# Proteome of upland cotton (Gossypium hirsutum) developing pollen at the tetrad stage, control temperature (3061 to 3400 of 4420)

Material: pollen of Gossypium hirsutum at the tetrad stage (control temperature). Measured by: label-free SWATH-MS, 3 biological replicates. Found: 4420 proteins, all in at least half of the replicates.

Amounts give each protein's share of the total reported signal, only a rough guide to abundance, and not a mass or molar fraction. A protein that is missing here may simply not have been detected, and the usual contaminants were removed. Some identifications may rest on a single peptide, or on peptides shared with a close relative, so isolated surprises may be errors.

| rank | gene or accession | description | amount (ppm) |
| --- | --- | --- | --- |
| 3061 | LOC107958648 | Structural maintenance of chromosomes protein | 21 |
| 3062 | LOC107913976 | 3-deoxy-8-phosphooctulonate synthase | 21 |
| 3063 | LOC107907241 | Probable inactive receptor kinase At2g26730 | 21 |
| 3064 | LOC107902972 | Eukaryotic translation initiation factor 2A | 21 |
| 3065 | LOC107941809 | GDSL esterase/lipase At1g29660 | 21 |
| 3066 | LOC107926839 | AT-hook motif nuclear-localized protein | 21 |
| 3067 | A0A1U8M3V5 |  | 21 |
| 3068 | LOC107925904 | Phosphopantothenate--cysteine ligase 2 | 21 |
| 3069 | LOC107958924 | glycerophosphodiester phosphodiesterase | 21 |
| 3070 | LOC107958153 | Protein DCL homolog, chloroplastic | 21 |
| 3071 | LOC107901340 | Heparanase-like protein 3 isoform X1 | 21 |
| 3072 | LOC107939587 | non-specific serine/threonine protein kinase | 21 |
| 3073 | LOC107929891 | Desiccation-related protein PCC13-62 | 21 |
| 3074 | LOC107951042 | Conserved oligomeric Golgi complex subunit 4 | 21 |
| 3075 | LOC107907507 | Peptidyl-prolyl cis-trans isomerase | 21 |
| 3076 | LOC107906449 | H(+)-exporting diphosphatase | 21 |
| 3077 | LOC107955098 | Pectinesterase | 21 |
| 3078 | LOC107933002 | cyclin-dependent kinase | 21 |
| 3079 | LOC107905797 | Phosphotransferase | 21 |
| 3080 | A0A1U8PC43 |  | 21 |
| 3081 | A0A1U8JJI0 |  | 21 |
| 3082 | LOC107886994 | Pectate lyase | 21 |
| 3083 | LOC107956745 | Polygalacturonase | 21 |
| 3084 | LOC107936317 | Syntaxin-132 | 21 |
| 3085 | A0A1U8IYM1 |  | 21 |
| 3086 | A0A1U8NJ39 |  | 20 |
| 3087 | LOC107948065 | Cytochrome P450 97B2, chloroplastic | 20 |
| 3088 | LOC107893364 | Subtilisin-like protease SBT1.8 | 20 |
| 3089 | A0A1U8N4K6 |  | 20 |
| 3090 | LOC107920229 | Lipoyl synthase, mitochondrial | 20 |
| 3091 | LOC107950658 | Mediator of RNA polymerase II transcription subunit 26 | 20 |
| 3092 | LOC107914565 | Mitochondrial Rho GTPase | 20 |
| 3093 | LOC107924227 | CAAX prenyl protease | 20 |
| 3094 | LOC107952737 | Photosystem II reaction center Psb28 protein | 20 |
| 3095 | LOC107918407 | Uncharacterized protein | 20 |
| 3096 | LOC107955363 | Glucose-1-phosphate adenylyltransferase | 20 |
| 3097 | A0A1U8HI02 |  | 20 |
| 3098 | G1JRK6 | Sucrose synthase | 20 |
| 3099 | LOC107950365 | 60S acidic ribosomal protein P0 | 20 |
| 3100 | LOC107894171 | Costars family protein | 20 |
| 3101 | LOC107947406 | Beta-galactosidase | 20 |
| 3102 | LOC107926317 | Lysine--tRNA ligase | 20 |
| 3103 | LOC107893479 | Coatomer subunit beta | 20 |
| 3104 | LOC107946002 | ATP-dependent Clp protease proteolytic subunit | 20 |
| 3105 | LOC107954335 | dihydropyrimidinase | 20 |
| 3106 | LOC107954781 | Exosome complex exonuclease RRP44 homolog A | 20 |
| 3107 | LOC107945204 | 30-kDa cleavage and polyadenylation specificity factor 30 isoform X1 | 20 |
| 3108 | LOC107893361 | Thiol protease aleurain | 20 |
| 3109 | LOC107907301 | Protein TIFY | 20 |
| 3110 | LOC107948935 | Histone acetyltransferase KAT6A | 20 |
| 3111 | LOC107949352 | Pollen allergen Sal k 5.0101 | 20 |
| 3112 | LOC107931196 | T-complex protein 1 subunit eta | 20 |
| 3113 | LOC107958848 | 40S ribosomal protein S3-3 | 20 |
| 3114 | LOC107919752 | Leucine-rich repeat-containing protein DDB_G0290503 | 20 |
| 3115 | LOC107933413 | Ribosomal RNA-processing protein 40 | 20 |
| 3116 | LOC107933114 | Stem-specific protein TSJT1 | 20 |
| 3117 | LOC107907001 | Uncharacterized protein isoform X1 | 20 |
| 3118 | LOC107931213 | Thioredoxin-like 3-3 | 20 |
| 3119 | LOC107963908 | ABC transporter F family member 1 | 20 |
| 3120 | LOC107955357 | SUN domain-containing protein 1 | 20 |
| 3121 | LOC107917952 | Tubulin beta chain | 20 |
| 3122 | LOC107957976 | UDP-glucuronate decarboxylase | 20 |
| 3123 | LOC107950433 | Pro-apoptotic serine protease NMA111 | 20 |
| 3124 | LOC107910839 | Nodal modulator 1 | 20 |
| 3125 | LOC107945813 | Protein CHAPERONE-LIKE PROTEIN OF POR1, chloroplastic isoform X1 | 20 |
| 3126 | LOC107927827 | Trafficking protein particle complex subunit 2-like protein | 20 |
| 3127 | LOC107938251 | 2-alkenal reductase (NADP(+)-dependent) isoform X2 | 20 |
| 3128 | LOC107954515 | Late embryogenesis abundant protein Lea14-A | 20 |
| 3129 | LOC107962112 | DNA-directed RNA polymerases IV and V subunit 4 | 20 |
| 3130 | A0A1U8KBV9 |  | 20 |
| 3131 | LOC107911250 | Mitochondrial phosphate carrier protein 3, mitochondrial | 20 |
| 3132 | A0A1U8JUF3 |  | 20 |
| 3133 | LOC107936912 | Polygalacturonase isoform X1 | 20 |
| 3134 | LOC107963730 | Acetyl-CoA acetyltransferase, cytosolic 1 isoform X1 | 20 |
| 3135 | LOC107959013 | Exosome complex component RRP41-like | 20 |
| 3136 | LOC107915031 | Fasciclin-like arabinogalactan protein 14 | 20 |
| 3137 | LOC107934140 | Zinc finger protein-like 1 | 20 |
| 3138 | LOC107904538 | Transmembrane protein 120 homolog isoform X2 | 20 |
| 3139 | LOC107925450 | Malate dehydrogenase | 20 |
| 3140 | LOC107916256 | Protein transport protein SEC23 | 20 |
| 3141 | LOC107938083 | PP2A regulatory subunit TAP46 | 20 |
| 3142 | LOC107901121 | Ectonucleotide pyrophosphatase/phosphodiesterase family member 3 | 20 |
| 3143 | A0A1U8JFG0 |  | 19 |
| 3144 | LOC107929812 | Ferredoxin-thioredoxin reductase, variable chain | 19 |
| 3145 | A0A1U8LWC7 |  | 19 |
| 3146 | LOC107942407 | Protein C2-DOMAIN ABA-RELATED 4 | 19 |
| 3147 | LOC107930179 | Thylakoid lumenal 17.4 kDa protein, chloroplastic | 19 |
| 3148 | LOC107955681 | Uncharacterized protein YwbO | 19 |
| 3149 | LOC107922162 | Aspartic proteinase-like | 19 |
| 3150 | A0A1U8KAU2 |  | 19 |
| 3151 | LOC107922793 | V-type proton ATPase subunit C | 19 |
| 3152 | LOC107959271 | Biogenesis of lysosome-related organelles complex 1 subunit 7 | 19 |
| 3153 | LOC107890703 | Uncharacterized protein isoform X2 | 19 |
| 3154 | LOC107946852 | UMP-CMP kinase | 19 |
| 3155 | LOC107914429 | Ras-related protein RABC1-like | 19 |
| 3156 | LOC107899070 | Topless-related protein 3 | 19 |
| 3157 | A0A1U8P4M3 |  | 19 |
| 3158 | LOC107933996 | Transmembrane 9 superfamily member | 19 |
| 3159 | LOC107952099 | Probable bifunctional methylthioribulose-1-phosphate dehydratase/enolase-phosphatase E1 | 19 |
| 3160 | LOC107929602 | Alpha-1,3-mannosyl-glycoprotein 2-beta-N-acetylglucosaminyltransferase | 19 |
| 3161 | LOC107896233 | Ras-related protein RABD2a-like | 19 |
| 3162 | A0A1U8NZ92 |  | 19 |
| 3163 | LOC107937073 | Uncharacterized protein At5g01610 | 19 |
| 3164 | LOC107891375 | protein-tyrosine-phosphatase | 19 |
| 3165 | LOC107899369 | Transmembrane 9 superfamily member | 19 |
| 3166 | LOC107963408 | DUF3444 domain-containing protein | 19 |
| 3167 | LOC107907527 | 3-methyl-2-oxobutanoate dehydrogenase (2-methylpropanoyl-transferring) | 19 |
| 3168 | LOC107927684 | Glycine-rich cell wall structural protein 1.8-like | 19 |
| 3169 | LOC107910972 | Importin subunit alpha | 19 |
| 3170 | LOC107938269 | SEC12-like protein 2 | 19 |
| 3171 | LOC107896446 | Annexin | 19 |
| 3172 | LOC107962691 | Vacuolar protein sorting-associated protein 32 homolog 2 | 19 |
| 3173 | LOC107892936 | beta-ketoacyl-[acyl-carrier-protein] synthase I | 19 |
| 3174 | LOC107923442 | Chlorophyll a-b binding protein, chloroplastic | 19 |
| 3175 | LOC107899247 | signal-recognition-particle GTPase | 19 |
| 3176 | LOC107911505 | C-terminal binding protein AN | 19 |
| 3177 | LOC107903879 | PB1 domain-containing protein | 19 |
| 3178 | LOC107936146 | 60S ribosome subunit biogenesis protein NIP7 homolog | 19 |
| 3179 | LOC107901140 | asparagine--tRNA ligase | 19 |
| 3180 | LOC107951608 | RNA helicase | 19 |
| 3181 | LOC107909433 | Aldehyde dehydrogenase | 19 |
| 3182 | LOC107944807 | UBA domain-containing protein | 19 |
| 3183 | A0A1U8N331 |  | 19 |
| 3184 | LOC107925627 | EF-hand domain-containing protein | 19 |
| 3185 | LOC107949226 | Cellulose synthase-like protein D4 isoform X2 | 19 |
| 3186 | LOC107955219 | Uncharacterized protein | 19 |
| 3187 | LOC107947241 | Protein DEFECTIVE IN MERISTEM SILENCING 3 isoform X2 | 19 |
| 3188 | LOC107892841 | Actin-depolymerizing factor 7 | 19 |
| 3189 | LOC107916110 | Uncharacterized protein At4g15545 isoform X3 | 19 |
| 3190 | A0A1U8ND10 |  | 19 |
| 3191 | LOC107892744 | Serine/threonine protein phosphatase 2A regulatory subunit B''beta | 19 |
| 3192 | LOC107913585 | Photosystem I reaction center subunit N, chloroplastic | 19 |
| 3193 | LOC107906349 | Calcium-transporting ATPase | 19 |
| 3194 | LOC107950337 | Rhomboid-like protein 20 isoform X1 | 19 |
| 3195 | LOC107908878 | PRKR-interacting protein 1 | 19 |
| 3196 | LOC107956979 | Carbonic anhydrase | 19 |
| 3197 | LOC107947382 | fructose-bisphosphatase | 19 |
| 3198 | LOC107962802 | L-ascorbate peroxidase | 19 |
| 3199 | LOC107958964 | ER membrane protein complex subunit 4 | 18 |
| 3200 | LOC107947218 | Starch synthase, chloroplastic/amyloplastic | 18 |
| 3201 | LOC107905006 | DNA ligase 1 | 18 |
| 3202 | A0A1U8MXU1 |  | 18 |
| 3203 | LOC107887405 | Proteasome assembly chaperone 1 | 18 |
| 3204 | LOC107948426 | DNA polymerase delta small subunit | 18 |
| 3205 | LOC107936950 | V-type proton ATPase subunit a | 18 |
| 3206 | LOC107889605 | low-specificity L-threonine aldolase | 18 |
| 3207 | A0A1U8J207 |  | 18 |
| 3208 | A4GXB7 | Sucrose transporter 1 | 18 |
| 3209 | LOC107898633 | Urease | 18 |
| 3210 | LOC107922227 | Aminoacylase-1 | 18 |
| 3211 | LOC107929190 | Phosphomannomutase | 18 |
| 3212 | A0A1U8NMT5 |  | 18 |
| 3213 | LOC107958171 | 3-oxo-Delta(4,5)-steroid 5-beta-reductase | 18 |
| 3214 | A0A1U8HQS3 |  | 18 |
| 3215 | LOC107920452 | Probable 6-phosphogluconolactonase | 18 |
| 3216 | LOC107901940 | Probable beta-D-xylosidase 6 | 18 |
| 3217 | LOC107913825 | Plasma membrane ATPase | 18 |
| 3218 | LOC107891399 | Dicarboxylate transporter 1, chloroplastic | 18 |
| 3219 | LOC107911856 | Nucleolin | 18 |
| 3220 | LOC107958738 | 60S ribosomal protein L31 isoform X2 | 18 |
| 3221 | LOC107893375 | Sucrose synthase | 18 |
| 3222 | LOC107927581 | DNA gyrase subunit A, chloroplastic/mitochondrial | 18 |
| 3223 | LOC107904382 | Protein farnesyltransferase/geranylgeranyltransferase type-1 subunit alpha | 18 |
| 3224 | LOC107922216 | Pentatricopeptide repeat-containing protein At1g80270, mitochondrial | 18 |
| 3225 | A0A1U8PXC9 |  | 18 |
| 3226 | LOC107922480 | Target of rapamycin complex subunit LST8 | 18 |
| 3227 | TPS5 | (+)-delta-cadinene synthase | 18 |
| 3228 | LOC107928356 | Eukaryotic translation initiation factor 2D isoform X1 | 18 |
| 3229 | LOC107893511 | GBF-interacting protein 1-like isoform X1 | 18 |
| 3230 | LOC107913776 | DNA replication licensing factor MCM3 | 18 |
| 3231 | A0A1U8IX63 |  | 18 |
| 3232 | LOC107920680 | Protein FMP32, mitochondrial | 18 |
| 3233 | A0A1U8LPG5 |  | 18 |
| 3234 | LOC107940870 | NAD(P)H dehydrogenase (quinone) | 18 |
| 3235 | LOC107899272 | UDP-glucuronate decarboxylase | 18 |
| 3236 | A0A1U8JTB0 |  | 18 |
| 3237 | LOC107912556 | Nuclear pore complex protein NUP62 | 18 |
| 3238 | LOC107938393 | diphthine methyl ester synthase | 18 |
| 3239 | LOC107903905 | Transmembrane 9 superfamily member | 18 |
| 3240 | LOC107955045 | Eukaryotic translation initiation factor 4C | 18 |
| 3241 | LOC107945871 | G-box-binding factor 3 isoform X2 | 18 |
| 3242 | LOC107957236 | peptidylprolyl isomerase | 18 |
| 3243 | LOC107919430 | Dynamin-related protein 3A | 18 |
| 3244 | A0A1U8HQ47 |  | 18 |
| 3245 | LOC107899755 | Annexin | 18 |
| 3246 | LOC107920535 | DUF6817 domain-containing protein | 18 |
| 3247 | LOC107955394 | Chloroplast envelope quinone oxidoreductase homolog | 18 |
| 3248 | LOC107901415 | Long chain acyl-CoA synthetase 9, chloroplastic | 18 |
| 3249 | LOC107956342 | Auxin-induced in root cultures protein 12 | 18 |
| 3250 | LOC107910290 | Peroxidase | 18 |
| 3251 | LOC107905356 | Histone deacetylase HDT3 isoform X4 | 18 |
| 3252 | LOC107939204 | Reticulon-4-interacting protein 1 homolog, mitochondrial-like | 18 |
| 3253 | LOC107932497 | Arogenate dehydratase | 18 |
| 3254 | LOC107948536 | V-type proton ATPase subunit C | 18 |
| 3255 | LOC107912817 | Ferredoxin--NADP reductase, chloroplastic | 18 |
| 3256 | LOC107925340 | LOW QUALITY PROTEIN: nifU-like protein 2, chloroplastic | 17 |
| 3257 | LOC107924257 | Purple acid phosphatase | 17 |
| 3258 | LOC107910595 | Pectinesterase | 17 |
| 3259 | A0A1U8MSF4 |  | 17 |
| 3260 | LOC107894075 | SNF1-related protein kinase regulatory subunit gamma-1-like | 17 |
| 3261 | LOC107945474 | Uncharacterized protein | 17 |
| 3262 | LOC107946256 | ALBINO3-like protein 1, chloroplastic | 17 |
| 3263 | CCR4 | cinnamoyl-CoA reductase | 17 |
| 3264 | 14-3-3L | 14-3-3-like protein | 17 |
| 3265 | LOC107923881 | Rho-N domain-containing protein 1, chloroplastic | 17 |
| 3266 | LOC107960483 | Uncharacterized PE-PGRS family protein PE_PGRS54-like | 17 |
| 3267 | LOC107959747 | ABC transporter B family member 27 | 17 |
| 3268 | LOC107922907 | Bet1-like SNARE 1-1 isoform X2 | 17 |
| 3269 | LOC107898564 | phenylalanine--tRNA ligase | 17 |
| 3270 | LOC107923904 | Serine/threonine-protein phosphatase 2A 65 kDa regulatory subunit A beta isoform | 17 |
| 3271 | LOC107932403 | Ubiquitin receptor RAD23 | 17 |
| 3272 | LOC107928130 | Iron-sulfur cluster co-chaperone protein HscB, mitochondrial-like | 17 |
| 3273 | LOC107923307 | endo-polygalacturonase | 17 |
| 3274 | LOC107934999 | inorganic diphosphatase | 17 |
| 3275 | LOC107889251 | Isovaleryl-CoA dehydrogenase, mitochondrial | 17 |
| 3276 | atpF | ATP synthase subunit b, chloroplastic | 17 |
| 3277 | LOC107890543 | fructokinase | 17 |
| 3278 | LOC107922797 | 60S ribosomal protein L6 | 17 |
| 3279 | LOC107925883 | 26S proteasome regulatory subunit 4 homolog A | 17 |
| 3280 | LOC107894190 | ditrans,polycis-polyprenyl diphosphate synthase [(2E,6E)-farnesyldiphosphate specific] | 17 |
| 3281 | A0A1U8IY55 |  | 17 |
| 3282 | A0A1U8MZC1 |  | 17 |
| 3283 | LOC107932446 | THO complex subunit 4A isoform X1 | 17 |
| 3284 | LOC107913264 | Subtilisin-like protease SBT1.7 | 17 |
| 3285 | LOC107936255 | Pre-mRNA-splicing factor SLU7 | 17 |
| 3286 | LOC107886997 | methylmalonate-semialdehyde dehydrogenase (CoA acylating) | 17 |
| 3287 | LOC107941539 | Peroxidase | 17 |
| 3288 | LOC107943185 | Serine/threonine-protein phosphatase 2A 65 kDa regulatory subunit A beta isoform | 17 |
| 3289 | A0A1U8JTA9 |  | 17 |
| 3290 | LOC107909706 | Plant intracellular Ras-group-related LRR protein 3 | 17 |
| 3291 | RHM3 | UDP-glucose 4,6-dehydratase | 17 |
| 3292 | LOC107962505 | glutathione-specific gamma-glutamylcyclotransferase | 17 |
| 3293 | A0A1U8N3A2 |  | 17 |
| 3294 | LOC107933593 | Cinnamoyl-CoA reductase-like SNL6 | 17 |
| 3295 | LOC107947132 | glycerate dehydrogenase | 17 |
| 3296 | LOC107888554 | CCR4-NOT transcription complex subunit 3 isoform X1 | 17 |
| 3297 | LOC107957157 | Protein TONNEAU 1a | 17 |
| 3298 | LOC107916225 | Flowering time control protein FCA isoform X1 | 17 |
| 3299 | LOC107914298 | Aminopeptidase P1 isoform X3 | 17 |
| 3300 | A0A1U8P3R3 |  | 17 |
| 3301 | A0A1U8MEE6 |  | 17 |
| 3302 | A0A1U8LN82 |  | 17 |
| 3303 | LOC107914325 | Probable 2-oxoglutarate-dependent dioxygenase At3g50210 isoform X2 | 16 |
| 3304 | LOC107910310 | 3-oxo-Delta(4,5)-steroid 5-beta-reductase | 16 |
| 3305 | A0A1U8LJS5 |  | 16 |
| 3306 | LOC107931570 | tRNA (guanine-N(7)-)-methyltransferase non-catalytic subunit | 16 |
| 3307 | LOC107919824 | Pentatricopeptide repeat-containing protein At4g38150 | 16 |
| 3308 | LOC107963736 | Phosphoglycolate phosphatase | 16 |
| 3309 | LOC107938692 | AUGMIN subunit 7 | 16 |
| 3310 | LOC107891107 | Interactor of constitutive active ROPs 2, chloroplastic isoform X1 | 16 |
| 3311 | LOC107922575 | REF/SRPP-like protein At1g67360 | 16 |
| 3312 | A0A1U8MHT3 |  | 16 |
| 3313 | LOC107921814 | LOW QUALITY PROTEIN: acetyl-CoA carboxylase 1 | 16 |
| 3314 | A0A1U8NCE4 |  | 16 |
| 3315 | LOC107904866 | SH3 domain-containing protein 1 | 16 |
| 3316 | LOC107912809 | Uncharacterized protein | 16 |
| 3317 | A0A1U8P3I3 |  | 16 |
| 3318 | LOC107953544 | Mannose-1-phosphate guanyltransferase alpha | 16 |
| 3319 | LOC107949783 | Ras GTPase-activating protein-binding protein 2-like isoform X1 | 16 |
| 3320 | LOC107905565 | Sterol carrier protein 2 | 16 |
| 3321 | LOC107942128 | Histone deacetylase HDT1 isoform X2 | 16 |
| 3322 | A0A1U8JFL1 |  | 16 |
| 3323 | LOC107928335 | Nascent polypeptide-associated complex subunit beta | 16 |
| 3324 | A0A1U8JAP2 |  | 16 |
| 3325 | LOC107920704 | Peptidyl-prolyl cis-trans isomerase | 16 |
| 3326 | LOC107903943 | Microtubule-associated protein 70-4 | 16 |
| 3327 | LOC107917821 | Fimbrin-1 isoform X1 | 16 |
| 3328 | LOC107909546 | 4-sulfomuconolactone hydrolase | 16 |
| 3329 | LOC107958051 | Ran-binding protein 1 homolog b | 16 |
| 3330 | LOC107945662 | Pentatricopeptide repeat-containing protein At4g36680, mitochondrial | 16 |
| 3331 | LOC107938152 | SKP1-like protein | 16 |
| 3332 | LOC107946640 | Pectinesterase | 16 |
| 3333 | LOC107951522 | Uncharacterized protein C57A10.07 | 16 |
| 3334 | LOC107898797 | Probable beta-D-xylosidase 5 | 16 |
| 3335 | LOC107931696 | Thylakoid lumenal protein TL20.3, chloroplastic | 16 |
| 3336 | A0A1U8HH53 |  | 16 |
| 3337 | LOC107928968 | Armadillo repeat-containing protein 6 | 16 |
| 3338 | LOC107936471 | Sorbitol dehydrogenase isoform X1 | 16 |
| 3339 | LOC107936360 | Translin-associated protein X isoform X2 | 16 |
| 3340 | A0A1U8MY79 |  | 16 |
| 3341 | LOC107957639 | Rieske domain-containing protein | 16 |
| 3342 | LOC107946899 | Ribonuclease | 16 |
| 3343 | LOC107891322 | Uncharacterized protein | 16 |
| 3344 | LOC107947482 | Malate dehydrogenase | 16 |
| 3345 | LOC107899531 | Carbamoyl phosphate synthase small chain, chloroplastic | 16 |
| 3346 | LOC107928951 | Probable quinone oxidoreductase | 16 |
| 3347 | LOC107906455 | Pre-mRNA-processing-splicing factor 8A | 16 |
| 3348 | LOC107949212 | Prolyl endopeptidase | 16 |
| 3349 | PME31 | Pectinesterase | 16 |
| 3350 | LOC107891394 | Uncharacterized protein | 16 |
| 3351 | LOC107955304 | indole-3-glycerol-phosphate synthase | 16 |
| 3352 | LOC107906393 | Uncharacterized protein isoform X1 | 16 |
| 3353 | LOC107947536 | inorganic diphosphatase | 15 |
| 3354 | LOC107922107 | Uncharacterized protein | 15 |
| 3355 | LOC107930866 | 3-hydroxyisobutyryl-CoA hydrolase | 15 |
| 3356 | LOC107958155 | Probable isoaspartyl peptidase/L-asparaginase 2 | 15 |
| 3357 | LOC107949050 | Outer envelope protein 61 | 15 |
| 3358 | LOC107928880 | Histone deacetylase | 15 |
| 3359 | LOC107902893 | phosphoglycerate mutase (2,3-diphosphoglycerate-independent) | 15 |
| 3360 | LOC107912512 | FAD-dependent oxidoreductase domain-containing protein 1 | 15 |
| 3361 | LOC107906479 | Late embryogenesis abundant protein 1 | 15 |
| 3362 | LOC107931662 | UDP-glucose:glycoprotein glucosyltransferase isoform X1 | 15 |
| 3363 | LOC107929677 | Carboxypeptidase | 15 |
| 3364 | HSP90a | Heat shock protein 90a | 15 |
| 3365 | A0A1U8HT19 |  | 15 |
| 3366 | LOC107916418 | Subtilisin-like protease SBT1.4 | 15 |
| 3367 | LOC107959621 | 3-methyl-2-oxobutanoate dehydrogenase (2-methylpropanoyl-transferring) | 15 |
| 3368 | LOC107897386 | Large ribosomal subunit protein uL29c | 15 |
| 3369 | A0A1U8K2K0 |  | 15 |
| 3370 | PPD1 | PsbP domain protein 1 | 15 |
| 3371 | LOC107950155 | 3-ketoacyl-CoA reductase 1 | 15 |
| 3372 | LOC107924739 | Uncharacterized protein LOC107924664 | 15 |
| 3373 | A0A1U8J1C0 |  | 15 |
| 3374 | LOC107954830 | Eukaryotic peptide chain release factor subunit 1-3 | 15 |
| 3375 | LOC107897443 | Nascent polypeptide-associated complex subunit beta | 15 |
| 3376 | LOC107948371 | Translin | 15 |
| 3377 | LOC107955282 | Chloroplastic group IIB intron splicing facilitator CRS2-B, chloroplastic | 15 |
| 3378 | LOC107914362 | GLABRA2 expression modulator | 15 |
| 3379 | LOC107958261 | Uncharacterized protein LOC107958261 | 15 |
| 3380 | A0A1U8JZ01 |  | 15 |
| 3381 | LOC107938018 | Transmembrane 9 superfamily member | 15 |
| 3382 | LOC107933623 | Snakin-2 isoform X1 | 15 |
| 3383 | A0A1U8P115 |  | 15 |
| 3384 | LOC107943730 | Phosphoinositide phosphatase SAC7 | 15 |
| 3385 | LOC107955241 | 60S ribosomal protein L13a-4 | 15 |
| 3386 | A0A1U8L8X9 |  | 15 |
| 3387 | LOC107929076 | Small ribosomal subunit protein eS1 | 15 |
| 3388 | A0A1U8IT88 |  | 15 |
| 3389 | LOC107958201 | DNA/RNA-binding protein Alba-like domain-containing protein | 15 |
| 3390 | LOC107939191 | Carbamoyl-phosphate synthase large chain, chloroplastic | 15 |
| 3391 | LOC107951850 | Protein ROOT HAIR DEFECTIVE 3 homolog | 15 |
| 3392 | LOC107950992 | RNA polymerase II degradation factor 1 | 15 |
| 3393 | LOC107932068 | cytidine deaminase | 15 |
| 3394 | LOC107946505 | Anther-specific protein LAT52 | 15 |
| 3395 | LOC107904667 | Eukaryotic peptide chain release factor GTP-binding subunit ERF3A isoform X1 | 15 |
| 3396 | LOC107926313 | Heat shock 70 kDa protein 16 | 15 |
| 3397 | LOC107923906 | tripeptidyl-peptidase II | 15 |
| 3398 | LOC107963855 | Glycosyltransferase | 15 |
| 3399 | LOC107898636 | Kinesin-like protein KIN-14B isoform X2 | 15 |
| 3400 | LOC107929491 | Signal peptidase complex subunit 2 | 15 |